**Bos taurus CHI3L1, Chitinase-3-like protein 1**

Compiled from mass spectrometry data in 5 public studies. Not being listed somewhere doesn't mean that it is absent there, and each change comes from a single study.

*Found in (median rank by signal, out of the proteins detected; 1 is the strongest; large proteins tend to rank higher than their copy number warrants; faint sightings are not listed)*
  milk somatic cells  rank 190 of 1500 (1 study)
  milk  rank 110 of 400 (3 studies, 100 to 110)
  cottage cheese (microbial community with Bos taurus)  rank 160 of 700 (1 study)
  milk (Bos mutus with Bos taurus)  rank 160 of 410 (1 study)
  Brie cheese (microbial community with Bos taurus)  rank 320 of 1400 (1 study)
  yogurt (microbial community with Bos taurus)  rank 210 of 580 (1 study)

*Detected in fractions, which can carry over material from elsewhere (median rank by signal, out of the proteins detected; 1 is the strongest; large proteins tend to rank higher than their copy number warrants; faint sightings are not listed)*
  articular cartilage, culture medium  rank 97 of 470 (1 study)

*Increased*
  TNFα/IL-6/sIL-6R cytokines vs untreated — culture medium of knee articular cartilage explants from 1-2-week-old calves — 32x (n=3)
  injury plus cytokines vs untreated — culture medium of knee articular cartilage explants from 1-2-week-old calves — 39x (n=3)

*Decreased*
  dexamethasone vs none, both with cytokines — culture medium of knee articular cartilage explants from 1-2-week-old calves — 2.2x (n=3)
  dexamethasone vs none, both with injury plus cytokines — culture medium of knee articular cartilage explants from 1-2-week-old calves — 1.7x (n=3)